**Escherichia coli Ion-translocating oxidoreductase complex subunit C (rsxC)**

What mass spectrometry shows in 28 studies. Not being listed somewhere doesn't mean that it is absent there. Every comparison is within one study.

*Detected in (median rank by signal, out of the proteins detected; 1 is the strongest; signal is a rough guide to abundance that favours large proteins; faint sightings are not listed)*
• cultured cells (Escherichia coli with Escherichia virus T7) | #470 of 2700 (1 study)
• cultured cells | #1000 of 2100 (24 studies, middle half 730 to 1300)

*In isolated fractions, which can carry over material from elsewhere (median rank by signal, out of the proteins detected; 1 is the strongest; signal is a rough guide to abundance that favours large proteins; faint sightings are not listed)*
• cultured cells, membrane vesicles, gradient fraction 2 | #82 of 760 (1 study)
• cultured cells, membrane vesicles, gradient fraction 3 | #150 of 1600 (1 study)
• cultured cells, membrane vesicles, gradient fraction 4 | #170 of 2000 (1 study)
• cultured cells, membrane vesicles, gradient fraction 5 | #190 of 2000 (1 study)
• cultured cells, membrane vesicles, gradient fraction 6 | #250 of 2000 (1 study)
• cultured cells, membranes | #260 of 2000 (1 study)
• cultured cells, membrane vesicles, gradient fraction 7 | #320 of 2000 (1 study)
• cultured cells, membrane vesicles, gradient fraction 11 | #320 of 1900 (1 study)
• cultured cells, membrane vesicles, gradient fraction 8 | #410 of 2000 (1 study)

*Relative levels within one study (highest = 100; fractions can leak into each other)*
• fractions of cultured cells: membrane vesicles, gradient fraction 2 100, membrane vesicles, gradient fraction 3 88, membrane vesicles, gradient fraction 4 84, membrane vesicles, gradient fraction 5 71, down to membrane vesicles 33

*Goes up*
• TMN vs water control — biofilms of Escherichia coli strain Ec223 — 1.8x (n=4)
• aerobic vs anaerobic growth, wild type — uropathogenic Escherichia coli CFT073 cells grown in MOPS glucose minimal medium — 2.6x (n=3)
• aerobic vs anaerobic growth, wild type — Escherichia coli K-12 MG1655 cells grown in MOPS glucose minimal medium — 2x (n=3)
• 45 min outgrowth vs stationary phase (0 min) — Escherichia coli K-12 cells growing in LB — 9.7x (n=2)
• 90 min outgrowth vs stationary phase (0 min) — Escherichia coli K-12 cells growing in LB — 18x (n=2)
• nitroxoline-resistant mutant M10 vs wild type — Escherichia coli ATCC 25922 grown to early stationary phase in Mueller-Hinton broth — 1.9x (n=4)
• lon E240K suppressor vs rnpA49 parent, both at 40 C — Escherichia coli K-12 MG1655 cultures — 1.9x (n=2)
• 5x rnpA49 amplification vs rnpA49 parent, both at 40 C — Escherichia coli K-12 MG1655 cultures — 1.8x (n=2)

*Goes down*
• editing-deficient IleRS vs wild-type IleRS, both with clpB deletion and norvaline added — Escherichia coli K-12 cells — 1.6x (n=4)
• valine added vs no addition, editing-deficient IleRS with clpB deletion — Escherichia coli K-12 cells — 1.7x (n=4)
• norvaline added vs no addition, editing-deficient IleRS with clpB deletion — Escherichia coli K-12 cells — 1.5x (n=4)
• human serum vs RPMI medium, 2 h — Escherichia coli clinical strain B36 cells — 1.9x (n=6)
• carbon starvation (4 h in M9 salts without carbon) vs exponential growth in LB — Escherichia coli K-12 cultures grown in LB — 3.5x (n=2)
• exponential phase vs lag phase — Escherichia coli K-12 DH5α cells grown in M9LB medium — 1.5x (n=3)
• exponential phase vs lag phase — OOPS interphase (protein-RNA adducts) from UV-cross-linked Escherichia coli K-12 DH5α cells grown in M9LB medium — 1.3x (n=3)